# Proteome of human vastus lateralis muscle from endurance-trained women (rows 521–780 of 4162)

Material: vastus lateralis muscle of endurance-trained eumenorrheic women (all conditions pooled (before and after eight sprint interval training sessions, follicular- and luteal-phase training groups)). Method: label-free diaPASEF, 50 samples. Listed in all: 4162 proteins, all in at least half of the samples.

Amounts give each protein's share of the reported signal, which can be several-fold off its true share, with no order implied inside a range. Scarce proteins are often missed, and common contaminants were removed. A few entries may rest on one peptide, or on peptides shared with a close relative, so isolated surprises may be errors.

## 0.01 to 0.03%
Gene,Protein id,Protein name
ACADSB,P45954,"Short/branched chain specific acyl-CoA dehydrogenase, mitochondrial"
ACO1,P21399,Cytoplasmic aconitate hydratase
ACOT13,Q9NPJ3,Acyl-coenzyme A thioesterase 13
ACOT9,Q9Y305,"Acyl-coenzyme A thioesterase 9, mitochondrial"
ACTA1,P68133,"Actin, alpha skeletal muscle"
ACTN4,O43707,Alpha-actinin-4
ACY1,Q03154,Aminoacylase-1
AFG3L2,Q9Y4W6,Mitochondrial inner membrane m-AAA protease component AFG3L2
AK2,P54819,"Adenylate kinase 2, mitochondrial"
ALDH3A2,P51648,Aldehyde dehydrogenase family 3 member A2
ALDH6A1,Q02252,"Methylmalonate-semialdehyde/malonate-semialdehyde dehydrogenase [acylating], mitochondrial"
ANXA11,P50995,Annexin A11
ANXA7,P20073,Annexin A7
AOC3,Q16853,Amine oxidase [copper-containing] 3
APOA4,P06727,Apolipoprotein A-IV
APRT,P07741,Adenine phosphoribosyltransferase
ARHGDIA,P52565,Rho GDP-dissociation inhibitor 1
ARPC4,P59998,Actin-related protein 2/3 complex subunit 4
ATIC,P31939,Bifunctional purine biosynthesis protein ATIC
ATP5MJ,P56378,"ATP synthase F(0) complex subunit j, mitochondrial"
BCAM,P50895,Basal cell adhesion molecule
BLMH,Q13867,Bleomycin hydrolase
BPNT2,Q9NX62,"Golgi-resident adenosine 3',5'-bisphosphate 3'-phosphatase"
CAB39,Q9Y376,Calcium-binding protein 39
CACNA1S,Q13698,Voltage-dependent L-type calcium channel subunit alpha-1S
CALM1/CALM2/CALM3,P0DP23,Calmodulin-1
CALR,P27797,Calreticulin
CALU,O43852,Calumenin
CAMK2D,Q13557,Calcium/calmodulin-dependent protein kinase type II subunit delta
CAMK2G,Q13555,Calcium/calmodulin-dependent protein kinase type II subunit gamma
CAPNS1,P04632,Calpain small subunit 1
CAV1,Q03135,Caveolin-1
CCT2,P78371,T-complex protein 1 subunit beta
CCT6A,P40227,T-complex protein 1 subunit zeta
CD36,P16671,Platelet glycoprotein 4
CDC37,Q16543,Hsp90 co-chaperone Cdc37
CILP,O75339,Cartilage intermediate layer protein 1
CIRBP,Q14011,Cold-inducible RNA-binding protein
CLTC,Q00610,Clathrin heavy chain 1
CMPK1,P30085,UMP-CMP kinase
CMYA5,Q8N3K9,Cardiomyopathy-associated protein 5
CNDP2,Q96KP4,Cytosolic non-specific dipeptidase
COL15A1,P39059,Collagen alpha-1(XV) chain
COQ5,Q5HYK3,"2-methoxy-6-polyprenyl-1,4-benzoquinol methylase, mitochondrial"
COQ6,Q9Y2Z9,"Ubiquinone biosynthesis monooxygenase COQ6, mitochondrial"
CORO6,Q6QEF8,Coronin-6
COX6B1,P14854,Cytochrome c oxidase subunit 6B1
COX6C,P09669,Cytochrome c oxidase subunit 6C
CPA3,P15088,Mast cell carboxypeptidase A
CPT2,P23786,"Carnitine O-palmitoyltransferase 2, mitochondrial"
CRYZ,Q08257,Quinone oxidoreductase
CUTA,O60888,Protein CutA
CYB5B,O43169,Cytochrome b5 type B
DCXR,Q7Z4W1,L-xylulose reductase
DDB1,Q16531,DNA damage-binding protein 1
DDOST,P39656,Dolichyl-diphosphooligosaccharide--protein glycosyltransferase 48 kDa subunit
DHRS7,Q9Y394,Dehydrogenase/reductase SDR family member 7
DMAC1,Q96GE9,Distal membrane-arm assembly complex protein 1
DNAJA3,Q96EY1,"DnaJ homolog subfamily A member 3, mitochondrial"
DNAJB4,Q9UDY4,DnaJ homolog subfamily B member 4
DPYSL4,O14531,Dihydropyrimidinase-related protein 4
DSP,P15924,Desmoplakin
ECI2,O75521,Enoyl-CoA delta isomerase 2
EEF1D,P29692,Elongation factor 1-delta
EHD2,Q9NZN4,EH domain-containing protein 2
EIF1,P41567,Eukaryotic translation initiation factor 1
EIF4A2,Q14240,Eukaryotic initiation factor 4A-II
EIF4G1,Q04637,Eukaryotic translation initiation factor 4 gamma 1
EIF4H,Q15056,Eukaryotic translation initiation factor 4H
EIF5A,P63241,Eukaryotic translation initiation factor 5A-1
ELOB,Q15370,Elongin-B
ENDOD1,O94919,Endonuclease domain-containing 1 protein
ENDOG,Q14249,"Endonuclease G, mitochondrial"
EPM2A,O95278,Laforin
ERLIN2,O94905,Erlin-2
ERP29,P30040,Endoplasmic reticulum resident protein 29
ERP44,Q9BS26,Endoplasmic reticulum resident protein 44
FABP4,P15090,"Fatty acid-binding protein, adipocyte"
FAH,P16930,Fumarylacetoacetase
FAHD1,Q6P587,"Oxaloacetate tautomerase FAHD1, mitochondrial"
FBN1,P35555,Fibrillin-1
FGA,P02671,Fibrinogen alpha chain
FGB,P02675,Fibrinogen beta chain
FGG,P02679,Fibrinogen gamma chain
FHOD1,Q9Y613,FH1/FH2 domain-containing protein 1
FITM1,A5D6W6,Fat storage-inducing transmembrane protein 1
FKBP1A,P62942,Peptidyl-prolyl cis-trans isomerase FKBP1A
GAMT,Q14353,Guanidinoacetate N-methyltransferase
GHITM,Q9H3K2,Growth hormone-inducible transmembrane protein
GLOD4,Q9HC38,Glyoxalase domain-containing protein 4
GNB2,P62879,Guanine nucleotide-binding protein G(I)/G(S)/G(T) subunit beta-2
GPD2,P43304,"Glycerol-3-phosphate dehydrogenase, mitochondrial"
GPX1,P07203,Glutathione peroxidase 1
GSR,P00390,"Glutathione reductase, mitochondrial"
GSTK1,Q9Y2Q3,Glutathione S-transferase kappa 1
GSTM3,P21266,Glutathione S-transferase Mu 3
GYG1,P46976,Glycogenin-1
H1-2,P16403,Histone H1.2
H3-7,Q5TEC6,Histone H3-7
H3C15,Q71DI3,Histone H3.2
HIBCH,Q6NVY1,"3-hydroxyisobutyryl-CoA hydrolase, mitochondrial"
HIGD1A,Q9Y241,"HIG1 domain family member 1A, mitochondrial"
HINT1,P49773,Adenosine 5'-monophosphoramidase HINT1
HINT2,Q9BX68,Adenosine 5'-monophosphoramidase HINT2
HNRNPA1,P09651,Heterogeneous nuclear ribonucleoprotein A1
HNRNPC,P07910,Heterogeneous nuclear ribonucleoproteins C1/C2
HNRNPDL,O14979,Heterogeneous nuclear ribonucleoprotein D-like
HNRNPH1,P31943,Heterogeneous nuclear ribonucleoprotein H
HSP90B1,P14625,Endoplasmin
HSPA4,P34932,Heat shock 70 kDa protein 4
HSPB8,Q9UJY1,Heat shock protein beta-8
HTRA2,O43464,"Serine protease HTRA2, mitochondrial"
HUWE1,Q7Z6Z7,E3 ubiquitin-protein ligase HUWE1
IDH1,O75874,Isocitrate dehydrogenase [NADP] cytoplasmic
IGHA1,P01876,Immunoglobulin heavy constant alpha 1
IGKV4-1,P06312,Immunoglobulin kappa variable 4-1
IMPA1,P29218,Inositol monophosphatase 1
IMPA2,O14732,Inositol monophosphatase 2
JPH1,Q9HDC5,Junctophilin-1
JPH2,Q9BR39,Junctophilin-2
JSRP1,Q96MG2,Junctional sarcoplasmic reticulum protein 1
KARS1,Q15046,Lysine--tRNA ligase
KDM5C,P41229,Lysine-specific demethylase 5C
KIF5B,P33176,Kinesin-1 heavy chain
KPNB1,Q14974,Importin subunit beta-1
L2HGDH,Q9H9P8,"L-2-hydroxyglutarate dehydrogenase, mitochondrial"
LAMB1,P07942,Laminin subunit beta-1
LANCL1,O43813,Glutathione S-transferase LANCL1
LAP3,P28838,Cytosol aminopeptidase
LMNB2,Q03252,Lamin-B2
LMOD3,Q0VAK6,Leiomodin-3
LRRC47,Q8N1G4,Leucine-rich repeat-containing protein 47
LTA4H,P09960,Leukotriene A-4 hydrolase
MACF1,Q9UPN3,"Microtubule-actin cross-linking factor 1, isoforms 1/2/3/4/5"
MAP2K6,P52564,Dual specificity mitogen-activated protein kinase kinase 6
MAPT,P10636,Microtubule-associated protein tau
MCM3AP,O60318,Germinal-center associated nuclear protein
MLIP,Q5VWP3,Muscular LMNA-interacting protein
MPC2,O95563,Mitochondrial pyruvate carrier 2
MPI,P34949,Mannose-6-phosphate isomerase
MRPL1,Q9BYD6,Large ribosomal subunit protein uL1m
MRPL12,P52815,Large ribosomal subunit protein bL12m
MT-ND1,P03886,NADH-ubiquinone oxidoreductase chain 1
MT-ND5,P03915,NADH-ubiquinone oxidoreductase chain 5
MYH14,Q7Z406,Myosin-14
MYH7B,A7E2Y1,Myosin-7B
MYH9,P35579,Myosin-9
MYPN,Q86TC9,Myopalladin
NAMPT,P43490,Nicotinamide phosphoribosyltransferase
NAXE,Q8NCW5,NAD(P)H-hydrate epimerase
NDUFA7,O95182,NADH dehydrogenase [ubiquinone] 1 alpha subcomplex subunit 7
NDUFAB1,O14561,"Acyl carrier protein, mitochondrial"
NDUFAF3,Q9BU61,NADH dehydrogenase [ubiquinone] 1 alpha subcomplex assembly factor 3
NDUFB11,Q9NX14,"NADH dehydrogenase [ubiquinone] 1 beta subcomplex subunit 11, mitochondrial"
NEXN,Q0ZGT2,Nexilin
NID2,Q14112,Nidogen-2
NLRX1,Q86UT6,NLR family member X1
NOL3,O60936,Nucleolar protein 3
NRAP,Q86VF7,Nebulin-related-anchoring protein
NSFL1C,Q9UNZ2,NSFL1 cofactor p47
NT5C3A,Q9H0P0,Cytosolic 5'-nucleotidase 3A
OPLAH,O14841,5-oxoprolinase
ORM1,P02763,Alpha-1-acid glycoprotein 1
P0DOX2,P0DOX2,Immunoglobulin alpha-2 heavy chain
PABPC1,P11940,Polyadenylate-binding protein 1
PBXIP1,Q96AQ6,Pre-B-cell leukemia transcription factor-interacting protein 1
PCBD2,Q9H0N5,Pterin-4-alpha-carbinolamine dehydratase 2
PCBP1,Q15365,Poly(rC)-binding protein 1
PCCB,P05166,"Propionyl-CoA carboxylase beta chain, mitochondrial"
PCYOX1,Q9UHG3,Prenylcysteine oxidase 1
PDCD6IP,Q8WUM4,Programmed cell death 6-interacting protein
PDCL3,Q9H2J4,Phosducin-like protein 3
PDIA3,P30101,Protein disulfide-isomerase A3
PGM5,Q15124,Phosphoglucomutase-like protein 5
PGP,A6NDG6,Glycerol-3-phosphate phosphatase
PHKA1,P46020,"Phosphorylase b kinase regulatory subunit alpha, skeletal muscle isoform"
PHKG1,Q16816,"Phosphorylase b kinase gamma catalytic chain, skeletal muscle/heart isoform"
PHPT1,Q9NRX4,14 kDa phosphohistidine phosphatase
PKLR,P30613,Pyruvate kinase PKLR
PLIN2,Q99541,Perilipin-2
PLIN3,O60664,Perilipin-3
PLIN4,Q96Q06,Perilipin-4
POTEF,A5A3E0,POTE ankyrin domain family member F
PPP1CA,P62136,Serine/threonine-protein phosphatase PP1-alpha catalytic subunit
PPP1CB,P62140,Serine/threonine-protein phosphatase PP1-beta catalytic subunit
PPP2CB/PPP2CA,P62714,Serine/threonine-protein phosphatase 2A catalytic subunit beta isoform
PPP2R1A,P30153,Serine/threonine-protein phosphatase 2A 65 kDa regulatory subunit A alpha isoform
PRKAR2A,P13861,cAMP-dependent protein kinase type II-alpha regulatory subunit
PSAP,P07602,Prosaposin
PSMA3,P25788,Proteasome subunit alpha type-3
PSMA4,P25789,Proteasome subunit alpha type-4
PSMA5,P28066,Proteasome subunit alpha type-5
PSMA6,P60900,Proteasome subunit alpha type-6
PSMB1,P20618,Proteasome subunit beta type-1
PSMB2,P49721,Proteasome subunit beta type-2
PSMB4,P28070,Proteasome subunit beta type-4
PSMB6,P28072,Proteasome subunit beta type-6
PSMC2,P35998,26S proteasome regulatory subunit 7
PSMD11,O00231,26S proteasome non-ATPase regulatory subunit 11
PSMD13,Q9UNM6,26S proteasome non-ATPase regulatory subunit 13
PTGES2,Q9H7Z7,Prostaglandin E synthase 2
PTPA,Q15257,Serine/threonine-protein phosphatase 2A activator
RAB1B,Q9H0U4,Ras-related protein Rab-1B
RAB2A,P61019,Ras-related protein Rab-2A
RAD23A,P54725,UV excision repair protein RAD23 homolog A
REEP5,Q00765,Receptor expression-enhancing protein 5
RIDA,P52758,2-iminobutanoate/2-iminopropanoate deaminase
RPL11,P62913,Large ribosomal subunit protein uL5
RPL27A,P46776,Large ribosomal subunit protein uL15
RPL35,P42766,Large ribosomal subunit protein uL29
RPL4,P36578,Large ribosomal subunit protein uL4
RPN1,P04843,Dolichyl-diphosphooligosaccharide--protein glycosyltransferase subunit 1
RPS10,P46783,Small ribosomal subunit protein eS10
RPS18,P62269,Small ribosomal subunit protein uS13
RPS2,P15880,Small ribosomal subunit protein uS5
RPS25,P62851,Small ribosomal subunit protein eS25
RPS28,P62857,Small ribosomal subunit protein eS28
RPS4X,P62701,"Small ribosomal subunit protein eS4, X isoform"
RPS6,P62753,Small ribosomal subunit protein eS6
RPS7,P62081,Small ribosomal subunit protein eS7
RPSA,P08865,Small ribosomal subunit protein uS2
S100A13,Q99584,Protein S100-A13
S100A6,P06703,Protein S100-A6
SBDS,Q9Y3A5,Ribosome maturation protein SBDS
SCCPDH,Q8NBX0,Saccharopine dehydrogenase-like oxidoreductase
SCN3A,Q9NY46,Sodium channel protein type 3 subunit alpha
SERPINA3,P01011,Alpha-1-antichymotrypsin
SERPINB1,P30740,Leukocyte elastase inhibitor
SGCB,Q16585,Beta-sarcoglycan
SGCD,Q92629,Delta-sarcoglycan
SLC25A20,O43772,Mitochondrial carnitine/acylcarnitine carrier protein
SLC4A1,P02730,Band 3 anion transport protein
SLMAP,Q14BN4,Sarcolemmal membrane-associated protein
SMIM20,Q8N5G0,Small integral membrane protein 20
SPTB,P11277,"Spectrin beta chain, erythrocytic"
SRP14,P37108,Signal recognition particle 14 kDa protein
STAC3,Q96MF2,SH3 and cysteine-rich domain-containing protein 3
SUMO3/SUMO2/SUMO4,P55854,Small ubiquitin-related modifier 3
SYPL1,Q16563,Synaptophysin-like protein 1
TALDO1,P37837,Transaldolase
TCP1,P17987,T-complex protein 1 subunit alpha
TECR,Q9NZ01,Very-long-chain enoyl-CoA reductase
TIMM13,Q9Y5L4,Mitochondrial import inner membrane translocase subunit Tim13
TIMM44,O43615,Mitochondrial import inner membrane translocase subunit TIM44
TLCD4,Q96MV1,TLC domain-containing protein 4
TLN1,Q9Y490,Talin-1
TMEM126A,Q9H061,Transmembrane protein 126A
TPT1,P13693,Translationally-controlled tumor protein
TTR,P02766,Transthyretin
TXLNB,Q8N3L3,Beta-taxilin
UAP1,Q16222,UDP-N-acetylhexosamine pyrophosphorylase
UBE2L3,P68036,Ubiquitin-conjugating enzyme E2 L3
UBE2N,P61088,Ubiquitin-conjugating enzyme E2 N
UBE2V1,Q13404,Ubiquitin-conjugating enzyme E2 variant 1
UFD1,Q92890,Ubiquitin recognition factor in ER-associated degradation protein 1
USP14,P54578,Ubiquitin carboxyl-terminal hydrolase 14
USP5,P45974,Ubiquitin carboxyl-terminal hydrolase 5
UTRN,P46939,Utrophin
WARS2,Q9UGM6,"Tryptophan--tRNA ligase, mitochondrial"
XIRP1,Q702N8,Xin actin-binding repeat-containing protein 1